## Polar metabolites in caecal contents of unstressed germ-free mice (HILIC negative mode)

Caecal contents of adult male germ-free C57BL/6J mice, raised in sterile isolators and not exposed to stress, were analysed for polar metabolites. Without bacteria, the caecum cannot ferment dietary and host carbohydrates, so compounds that microbes normally consume can build up.

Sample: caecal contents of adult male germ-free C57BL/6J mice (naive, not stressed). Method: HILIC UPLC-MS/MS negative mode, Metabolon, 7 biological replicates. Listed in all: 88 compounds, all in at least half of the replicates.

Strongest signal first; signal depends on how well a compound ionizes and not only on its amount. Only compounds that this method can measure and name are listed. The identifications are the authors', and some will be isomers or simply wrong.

Gluconic acid
Galactonic acid
Mannitol or Sorbitol
Mannonic acid (tentative)
Arabonic acid or Xylonic acid
Gulonic acid (tentative)
Quinic acid
Ribonic acid
Allantoin
S-Sulfocysteine
Erythronic acid (tentative)
Threonic acid
Galactosylglycerol
Glucuronic acid
Ribulonic acid or Xylulonic acid or Lyxonic acid (tentative)
Isocitric lactone
Arabitol or Xylitol
Glucose
N-Acetylalanine
myo-Inositol
Pentonic acid (tentative)
Malonic acid
Lactic acid
Glyceric acid
Citraconic acid or Glutaconic acid
Stachyose
Succinic acid
Suberic acid
Orotic acid
Maleic acid
3-Hydroxy-3-methylglutaric acid
2-Keto-3-deoxygluconic acid
Ascorbic acid 3-sulfate (tentative)
Fructose
2-O-Methylascorbic acid
Caffeic acid sulfate
Arabinose
N-Acetylaspartic acid
2-Hydroxylignoceric acid (tentative)
3,4-Dihydroxybutyric acid
N2-Acetyllysine
2,3-Dihydroxybutyric acid
alpha-Ketoglutaramate (tentative)
2-Oxoglutaric acid
Orotidine
Ribose
2,4-Dihydroxybutyric acid
3-(4-Hydroxyphenyl)lactic acid
N6-Acetyllysine
Methylsuccinic acid
Pantoic acid
2-Hydroxyphenylacetic acid
Sedoheptulose
cis-Urocanic acid
Ribitol
2-Hydroxyisovaleric acid
Erythritol
Succinoyltaurine
Pyruvic acid
Ascorbic acid 2-sulfate
Methylmalonic acid
3-Hydroxysuberic acid
Tricarballylic acid
Allantoic acid
2-Hydroxyadipic acid — detected in 6 of 7
3-Methyl-2-oxobutanoic acid
2-Hydroxybutyric acid or 2-Hydroxyisobutyric acid
Ribulose or Xylulose
Galacturonic acid — detected in 5 of 7
3-Hydroxybutyric acid
Glutaric acid — detected in 6 of 7
Mevalonic acid
2-Hydroxyheptanoic acid (tentative) — detected in 6 of 7
Fumaric acid
N-Formylanthranilic acid
2,3-Dihydroxy-2-methylbutyric acid
chiro-Inositol — detected in 5 of 7
N2,N6-Diacetyllysine
3,5-Dihydroxybenzoic acid
Salicylic acid — detected in 5 of 7
Mannose — detected in 5 of 7
Pimelic acid — detected in 5 of 7
3-Hydroxyisovaleric acid
3-Hydroxyadipic acid (tentative) — detected in 4 of 7
2,4,6-Trihydroxybenzoic acid — detected in 6 of 7
Dihydroorotic acid
2,6-Dihydroxybenzoic acid — detected in 5 of 7
Hydantoin-5-propionic acid — detected in 5 of 7

Sugar acids such as gluconic, galactonic and mannonic acid and the sugar alcohol mannitol or sorbitol lead the list, compounds that gut bacteria readily use. Succinic acid, a bacterial fermentation intermediate, ranks far lower than in colonized caecum. Peak areas depend on ionization efficiency, so ranks are not direct measures of amount.